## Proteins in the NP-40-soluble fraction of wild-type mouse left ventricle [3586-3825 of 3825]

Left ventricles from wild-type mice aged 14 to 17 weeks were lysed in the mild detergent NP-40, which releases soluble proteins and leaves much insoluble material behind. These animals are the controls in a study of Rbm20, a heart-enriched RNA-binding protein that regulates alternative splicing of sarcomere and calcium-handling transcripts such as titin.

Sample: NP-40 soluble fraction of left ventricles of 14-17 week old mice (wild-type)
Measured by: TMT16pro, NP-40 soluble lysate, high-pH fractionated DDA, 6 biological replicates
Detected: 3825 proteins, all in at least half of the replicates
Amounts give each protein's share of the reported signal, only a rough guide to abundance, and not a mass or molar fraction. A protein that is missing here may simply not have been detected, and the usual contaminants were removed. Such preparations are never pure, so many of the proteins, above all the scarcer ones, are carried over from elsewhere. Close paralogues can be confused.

rank	gene name	accession	protein name	share (ppm)
3586	Gba2	Q69ZF3	Non-lysosomal glucosylceramidase	4
3587	Ccdc90b	Q8C3X2	Coiled-coil domain-containing protein 90B, mitochondrial	4
3588	Rfc4	Q99J62	Replication factor C subunit 4	4
3589	Gnl3	Q8CI11	Guanine nucleotide-binding protein-like 3	3.9
3590	Cers2	Q924Z4	Ceramide synthase 2	3.9
3591	Cask	O70589	Peripheral plasma membrane protein CASK	3.9
3592	Vps50	Q8CI71	Syndetin	3.9
3593	Pelp1	Q9DBD5	Proline-, glutamic acid- and leucine-rich protein 1	3.9
3594	Evi5l	H3BKQ3	Ecotropic viral integration site 5-like	3.9
3595	Znf326	O88291	DBIRD complex subunit ZNF326	3.9
3596	Endod1	Q8C522	Endonuclease domain-containing 1 protein	3.9
3597	Dbh	Q64237	Dopamine beta-hydroxylase	3.9
3598	Smad2	Q62432	Mothers against decapentaplegic homolog 2	3.9
3599	Fads3	Q9JJE7	Fatty acid desaturase 3	3.9
3600	Ash2l	Q91X20	Set1/Ash2 histone methyltransferase complex subunit ASH2	3.9
3601	Rilpl1	Q9JJC6	RILP-like protein 1	3.9
3602	AW551984	Q8BGF0	Expressed sequence AW551984	3.9
3603	Ranbp10	Q6VN19	Ran-binding protein 10	3.8
3604	Ppp2r3d	Q9Z176	Serine/threonine-protein phosphatase 2A regulatory subunit B'' subunit delta	3.8
3605	Lbp	Q61805	Lipopolysaccharide-binding protein	3.8
3606	Ube3c	Q80U95	Ubiquitin-protein ligase E3C	3.8
3607	Adcy9	P51830	Adenylate cyclase type 9	3.8
3608	Nudcd1	Q6PIP5	NudC domain-containing protein 1	3.8
3609	Ppm1e	Q80TL0	Protein phosphatase 1E	3.8
3610	Pigt	Q8BXQ2	GPI-anchor transamidase component PIGT	3.8
3611	Hdac10	Q6P3E7	Polyamine deacetylase HDAC10	3.8
3612	Slc9a6	A1L3P4	Sodium/hydrogen exchanger 6	3.8
3613	Armc6	Q8BNU0	Armadillo repeat-containing protein 6	3.7
3614	Calcoco1	Q8CGU1	Calcium-binding and coiled-coil domain-containing protein 1	3.7
3615	Nbeal2	Q6ZQA0	Neurobeachin-like protein 2	3.7
3616	Psmg1	Q9JK23	Proteasome assembly chaperone 1	3.7
3617	Lrrc39	Q8BGI7	Leucine-rich repeat-containing protein 39	3.7
3618	Hdhd5	Q91WM2	Haloacid dehalogenase-like hydrolase domain-containing 5	3.7
3619	Parp14	Q2EMV9	Protein mono-ADP-ribosyltransferase PARP14	3.7
3620	Tmcc1	Q69ZZ6	Transmembrane and coiled-coil domains protein 1	3.7
3621	Cdk11b	P24788	Cyclin-dependent kinase 11B	3.6
3622	Lsp1	P19973	Lymphocyte-specific protein 1	3.6
3623	Vrk3	Q8K3G5	Serine/threonine-protein kinase VRK3	3.6
3624	Enpp1	P06802	Ectonucleotide pyrophosphatase/phosphodiesterase family member 1	3.6
3625	Ripor1	Q68FE6	Rho family-interacting cell polarization regulator 1	3.6
3626	Asap1	Q9QWY8	Arf-GAP with SH3 domain, ANK repeat and PH domain-containing protein 1	3.6
3627	Magi3	Q9EQJ9	Membrane-associated guanylate kinase, WW and PDZ domain-containing protein 3	3.6
3628	Ankh	Q9JHZ2	Mineralization regulator ANKH	3.5
3629	Tor1aip2	Q8BYU6	Torsin-1A-interacting protein 2	3.5
3630	Slc4a3	P16283	Anion exchange protein 3	3.5
3631	Hpcal1	P62748	Hippocalcin-like protein 1	3.5
3632	Pkn2	Q8BWW9	Serine/threonine-protein kinase N2	3.5
3633	Cyb5d2	Q5SSH8	Neuferricin	3.4
3634	Pla2g4a	P47713	Cytosolic phospholipase A2	3.4
3635	Toe1	Q9D2E2	Target of EGR1 protein 1	3.4
3636	Tapt1	Q4VBD2	Transmembrane anterior posterior transformation protein 1	3.4
3637	Ighv9-4	A0A075B5S9	Immunoglobulin heavy variable 9-4	3.4
3638	Phospho1	Q8R2H9	Phosphoethanolamine/phosphocholine phosphatase	3.4
3639	Nisch	Q80TM9	Nischarin	3.4
3640	Phldb2	Q8K1N2	Pleckstrin homology-like domain family B member 2	3.4
3641	Wdr44	Q6NVE8	WD repeat-containing protein 44	3.4
3642	Chmp1a	Q921W0	Charged multivesicular body protein 1a	3.4
3643	Dpysl4	O35098	Dihydropyrimidinase-related protein 4	3.3
3644	Pdk3	Q922H2	[Pyruvate dehydrogenase (acetyl-transferring)] kinase isozyme 3, mitochondrial	3.3
3645	Itgb1bp2	Q9R000	Integrin beta-1-binding protein 2	3.3
3646	Bod1l	E9Q6J5	Biorientation of chromosomes in cell division protein 1-like 1	3.3
3647	Nup133	Q8R0G9	Nuclear pore complex protein Nup133	3.3
3648	Arhgap27	A2AB59	Rho GTPase-activating protein 27	3.3
3649	Necap1	Q9CR95	Adaptin ear-binding coat-associated protein 1	3.3
3650	Kcnj5	P48545	G protein-activated inward rectifier potassium channel 4	3.3
3651	Sp110	Q8BVK9	Sp110 nuclear body protein	3.3
3652	Cpsf1	Q9EPU4	Cleavage and polyadenylation specificity factor subunit 1	3.2
3653	Usp46	P62069	Ubiquitin carboxyl-terminal hydrolase 46	3.2
3654	Epm2a	Q9WUA5	Laforin	3.2
3655	Mycbp2	Q7TPH6	E3 ubiquitin-protein ligase MYCBP2	3.2
3656	Scrib	Q80U72	Protein scribble homolog	3.2
3657	Pogz	Q8BZH4	Pogo transposable element with ZNF domain	3.2
3658	Unc119b	Q8C4B4	Protein unc-119 homolog B	3.2
3659	Lyrm4	Q8K215	LYR motif-containing protein 4	3.2
3660	Cnn3	Q9DAW9	Calponin-3	3.2
3661	Mgam	A0A571BF69	Maltase-glucoamylase	3.2
3662	Nt5dc2	A0A2I3BR81	5'-nucleotidase domain-containing 2	3.1
3663	Polrmt	Q8BKF1	DNA-directed RNA polymerase, mitochondrial	3.1
3664	Dbnl	Q62418	Drebrin-like protein	3.1
3665	Tmem63a	Q91YT8	Mechanosensitive cation channel TMEM63A	3.1
3666	Ehd3	Q9QXY6	EH domain-containing protein 3	3.1
3667	Abcc1	O35379	Multidrug resistance-associated protein 1	3.1
3668	Niban2	Q8R1F1	Protein Niban 2	3
3669	Ralgapb	Q8BQZ4	Ral GTPase-activating protein subunit beta	3
3670	Agap3	Q8VHH5	Arf-GAP with GTPase, ANK repeat and PH domain-containing protein 3	3
3671	P01796	P01796	Ig heavy chain V-III region A4	3
3672	Syn2	Q64332	Synapsin-2	3
3673	Thumpd1	Q99J36	THUMP domain-containing protein 1	3
3674	Smarcc1	P97496	SWI/SNF complex subunit SMARCC1	3
3675	Rrp9	Q91WM3	U3 small nucleolar RNA-interacting protein 2	2.9
3676	Serinc5	Q8BHJ6	Serine incorporator 5	2.9
3677	Smg9	Q9DB90	Nonsense-mediated mRNA decay factor SMG9	2.9
3678	Stub1	Q9WUD1	E3 ubiquitin-protein ligase CHIP	2.9
3679	Pdpk1	Q9Z2A0	3-phosphoinositide-dependent protein kinase 1	2.9
3680	Pdia5	Q921X9	Protein disulfide-isomerase A5	2.8
3681	Ascc1	Q9D8Z1	Activating signal cointegrator 1 complex subunit 1	2.8
3682	Vrk1	Q80X41	Serine/threonine-protein kinase VRK1	2.8
3683	Tmod1	P49813	Tropomodulin-1	2.8
3684	Gnl3l	Q6PGG6	Guanine nucleotide-binding protein-like 3-like protein	2.8
3685	Nde1	Q9CZA6	Nuclear distribution protein nudE homolog 1	2.8
3686	Angptl2	Q9R045	Angiopoietin-related protein 2	2.8
3687	Ganc	Q8BVW0	Neutral alpha-glucosidase C	2.8
3688	Nprl3	Q8VIJ8	GATOR1 complex protein NPRL3	2.8
3689	Urgcp	Q5NCI0	Up-regulator of cell proliferation	2.8
3690	Cog3	Q8CI04	Conserved oligomeric Golgi complex subunit 3	2.8
3691	Ighmbp2	P40694	DNA-binding protein SMUBP-2	2.8
3692	Ifih1	Q8R5F7	Interferon-induced helicase C domain-containing protein 1	2.8
3693	Txlng	Q8BHN1	Gamma-taxilin	2.7
3694	Ddt	O35215	D-dopachrome decarboxylase	2.7
3695	Deptor	Q570Y9	DEP domain-containing mTOR-interacting protein	2.7
3696	Ttc5	Q99LG4	Tetratricopeptide repeat protein 5	2.7
3697	Map3k5	O35099	Mitogen-activated protein kinase kinase kinase 5	2.7
3698	Gpn1	Q8VCE2	GPN-loop GTPase 1	2.7
3699	Plcb1	Q9Z1B3	1-phosphatidylinositol 4,5-bisphosphate phosphodiesterase beta-1	2.7
3700	Chd8	Q09XV5	Chromodomain-helicase-DNA-binding protein 8	2.7
3701	Pkp1	P97350	Plakophilin-1	2.7
3702	Asb8	Q91ZT9	Ankyrin repeat and SOCS box protein 8	2.6
3703	Htra1	Q9R118	Serine protease HTRA1	2.6
3704	Fam91a1	Q3UVG3	Protein FAM91A1	2.6
3705	Txn	P10639	Thioredoxin	2.6
3706	Snap47	Q8R570	Synaptosomal-associated protein 47	2.6
3707	Tut4	B2RX14	Terminal uridylyltransferase 4	2.6
3708	Plxna1	P70206	Plexin-A1	2.6
3709	Polr3a	B2RXC6	DNA-directed RNA polymerase subunit	2.6
3710	Syn1	O88935	Synapsin-1	2.5
3711	Odr4	Q4PJX1	Protein odr-4 homolog	2.5
3712	Tnrc6b	Q8BKI2	Trinucleotide repeat-containing gene 6B protein	2.5
3713	Rbsn	Q80Y56	Rabenosyn-5	2.5
3714	Ctps2	P70303	CTP synthase 2	2.5
3715	Acap2	Q6ZQK5	Arf-GAP with coiled-coil, ANK repeat and PH domain-containing protein 2	2.5
3716	Kdm5a	Q3UXZ9	Lysine-specific demethylase 5A	2.5
3717	Ggt5	Q9Z2A9	Glutathione hydrolase 5 proenzyme	2.5
3718	Aldoart2	A6ZI47	Fructose-bisphosphate aldolase	2.4
3719	Sun2	Q8BJS4	SUN domain-containing protein 2	2.4
3720	Trim56	Q80VI1	E3 ubiquitin-protein ligase TRIM56	2.4
3721	Ppp1r21	Q3TDD9	Protein phosphatase 1 regulatory subunit 21	2.4
3722	Bcas3	Q8CCN5	BCAS3 microtubule associated cell migration factor	2.4
3723	Bst2	Q8R2Q8	Bone marrow stromal antigen 2	2.4
3724	Pnmt	P40935	Phenylethanolamine N-methyltransferase	2.4
3725	Tbck	Q8BM85	TBC domain-containing protein kinase-like protein	2.4
3726	Triobp	Q99KW3	TRIO and F-actin-binding protein	2.3
3727	Irgq	Q8VIM9	Immunity-related GTPase family Q protein	2.3
3728	Magi1	Q6RHR9	Membrane-associated guanylate kinase, WW and PDZ domain-containing protein 1	2.3
3729	Apbb1	Q9QXJ1	Amyloid beta precursor protein binding family B member 1	2.3
3730	Ints11	Q9CWS4	Integrator complex subunit 11	2.3
3731	Ccdc50	Q810U5	Coiled-coil domain-containing protein 50	2.3
3732	Eml4	Q3UMY5	Echinoderm microtubule-associated protein-like 4	2.3
3733	Spats2l	Q91WJ7	SPATS2-like protein	2.3
3734	Mepce	Q8K3A9	7SK snRNA methylphosphate capping enzyme	2.3
3735	Lypd8l	Q6YI28	EP1	2.3
3736	Nup88	Q8CEC0	Nuclear pore complex protein Nup88	2.3
3737	Ylpm1	Q9R0I7	YLP motif-containing protein 1	2.3
3738	Rgs6	Q9Z2H2	Regulator of G-protein signaling 6	2.3
3739	Nfib	P97863	Nuclear factor 1 B-type	2.3
3740	Pals1	Q9JLB2	Protein PALS1	2.2
3741	Abcb1a	P21447	ATP-dependent translocase ABCB1	2.2
3742	Alg14	Q9D081	UDP-N-acetylglucosamine transferase subunit ALG14	2.2
3743	Dock4	P59764	Dedicator of cytokinesis protein 4	2.2
3744	C1qc	Q02105	Complement C1q subcomponent subunit C	2.2
3745	Amfr	Q9R049	E3 ubiquitin-protein ligase AMFR	2.2
3746	Ddah1	Q9CWS0	N(G),N(G)-dimethylarginine dimethylaminohydrolase 1	2.2
3747	Arfgap3	Q9D8S3	ADP-ribosylation factor GTPase-activating protein 3	2.2
3748	Las1l	A2BE28	Ribosomal biogenesis protein LAS1L	2.2
3749	Eng	Q63961	Endoglin	2.1
3750	Cmpk1	Q9DBP5	UMP-CMP kinase	2.1
3751	Fbxo22	Q78JE5	F-box only protein 22	2.1
3752	Wdr11	Q8K1X1	WD repeat-containing protein 11	2.1
3753	Oxr1	Q4KMM3	Oxidation resistance protein 1	2.1
3754	Gtpbp2	Q3UJK4	GTP-binding protein 2	2.1
3755	Prpf40b	Q80W14	Pre-mRNA-processing factor 40 homolog B	2.1
3756	Slc9a8	Q8R4D1	Sodium/hydrogen exchanger 8	2.1
3757	Cep104	Q80V31	Centrosomal protein of 104 kDa	2
3758	Tbc1d22a	Q8R5A6	TBC1 domain family member 22A	2
3759	Nptn	P97300	Neuroplastin	2
3760	Pdf	S4R2K0	Peptide deformylase, mitochondrial	2
3761	Kin	Q8K339	DNA/RNA-binding protein KIN17	2
3762	Myl6	Q60605	Myosin light polypeptide 6	2
3763	Keap1	Q9Z2X8	Kelch-like ECH-associated protein 1	1.9
3764	Ighv5-16	A0A075B5R0	Immunoglobulin heavy variable 5-16	1.9
3765	Gatd1	Q8BFQ8	Glutamine amidotransferase-like class 1 domain-containing protein 1	1.9
3766	Mprip	P97434	Myosin phosphatase Rho-interacting protein	1.9
3767	Arhgef6	Q8K4I3	Rho guanine nucleotide exchange factor 6	1.9
3768	Nudt9	Q8BVU5	ADP-ribose pyrophosphatase, mitochondrial	1.9
3769	Pdxdc1	Q99K01	Pyridoxal-dependent decarboxylase domain-containing protein 1	1.9
3770	Rbfa	Q6P3B9	Putative ribosome-binding factor A, mitochondrial	1.9
3771	Nsd3	Q6P2L6	Histone-lysine N-methyltransferase NSD3	1.9
3772	Acsl6	Q91WC3	Long-chain-fatty-acid--CoA ligase 6	1.9
3773	Uqcc2	Q9CQY6	Ubiquinol-cytochrome c reductase complex assembly factor 2	1.8
3774	Tcea3	P23881	Transcription elongation factor A protein 3	1.8
3775	Tnni2	P13412	Troponin I, fast skeletal muscle	1.8
3776	Tcp11l2	Q8K1H7	T-complex protein 11-like protein 2	1.8
3777	Tmem35a	Q9D328	Novel acetylcholine receptor chaperone	1.8
3778	Ighg	P01863	Ig gamma-2A chain C region, A allele	1.8
3779	Mdk	P12025	Midkine	1.8
3780	Mff	Q6PCP5	Mitochondrial fission factor	1.8
3781	Ppp2r5b	Q6PD28	Serine/threonine-protein phosphatase 2A 56 kDa regulatory subunit beta isoform	1.8
3782	Sqstm1	Q64337	Sequestosome-1	1.8
3783	Rps6ka4	Q9Z2B9	Ribosomal protein S6 kinase alpha-4	1.7
3784	Ocrl	Q6NVF0	Inositol polyphosphate 5-phosphatase OCRL	1.7
3785	Emilin2	Q8K482	EMILIN-2	1.7
3786	Araf	P04627	Serine/threonine-protein kinase A-Raf	1.7
3787	Ndufa5	Q9CPP6	NADH dehydrogenase [ubiquinone] 1 alpha subcomplex subunit 5	1.7
3788	Daglb	Q91WC9	Diacylglycerol lipase-beta	1.7
3789	Xrn2	Q9DBR1	5'-3' exoribonuclease 2	1.7
3790	Igf2bp2	Q5SF07	Insulin-like growth factor 2 mRNA-binding protein 2	1.7
3791	Gemin5	Q8BX17	Gem-associated protein 5	1.7
3792	Pgrmc1	O55022	Membrane-associated progesterone receptor component 1	1.7
3793	Mrps6	P58064	Small ribosomal subunit protein bS6m	1.6
3794	Nop9	Q8BMC4	Nucleolar protein 9	1.6
3795	Igbp1	Q61249	Immunoglobulin-binding protein 1	1.6
3796	Grk5	Q8VEB1	G protein-coupled receptor kinase 5	1.6
3797	Tarbp2	P97473	RISC-loading complex subunit TARBP2	1.6
3798	Fbxo3	Q9DC63	F-box only protein 3	1.6
3799	Wwp1	Q8BZZ3	NEDD4-like E3 ubiquitin-protein ligase WWP1	1.6
3800	Tapbp	Q9R233	Tapasin	1.6
3801	Phyhd1	Q9DB26	Phytanoyl-CoA dioxygenase domain-containing protein 1	1.6
3802	Cd59a	O55186	CD59A glycoprotein	1.6
3803	Myadml2	Q08AU7	Myeloid-associated differentiation marker-like protein 2	1.5
3804	Poglut2	Q9JHP7	Protein O-glucosyltransferase 2	1.5
3805	Cpsf2	O35218	Cleavage and polyadenylation specificity factor subunit 2	1.4
3806	Fig4	Q91WF7	Polyphosphoinositide phosphatase	1.4
3807	Adpgk	Q8VDL4	ADP-dependent glucokinase	1.4
3808	Il6st	Q00560	Interleukin-6 receptor subunit beta	1.4
3809	Arhgap21	Q6DFV3	Rho GTPase-activating protein 21	1.3
3810	Pbrm1	Q8BSQ9	Protein polybromo-1	1.3
3811	Map4k3	Q99JP0	Mitogen-activated protein kinase kinase kinase kinase 3	1.3
3812	Man2a1	P27046	Alpha-mannosidase 2	1.3
3813	Plpp3	Q99JY8	Phospholipid phosphatase 3	1.3
3814	Cyp2u1	Q9CX98	Cytochrome P450 2U1	1.3
3815	Htt	P42859	Huntingtin	1.2
3816	Ifit1	Q64282	Antiviral innate immune response effector IFIT1	1.2
3817	Mov10	P23249	Putative helicase MOV-10	1.2
3818	Pikfyve	Q9Z1T6	1-phosphatidylinositol 3-phosphate 5-kinase	1.2
3819	Farp2	Q91VS8	FERM, ARHGEF and pleckstrin domain-containing protein 2	1.2
3820	Lmf1	Q3U3R4	Lipase maturation factor 1	1.1
3821	Rad23a	P54726	UV excision repair protein RAD23 homolog A	1.1
3822	Snx17	Q8BVL3	Sorting nexin-17	1.1
3823	Marchf5	Q3KNM2	E3 ubiquitin-protein ligase MARCHF5	1.1
3824	Atp9a	O70228	Probable phospholipid-transporting ATPase IIA	0.93
3825	Plbd1	Q8VCI0	Phospholipase B-like 1	0.86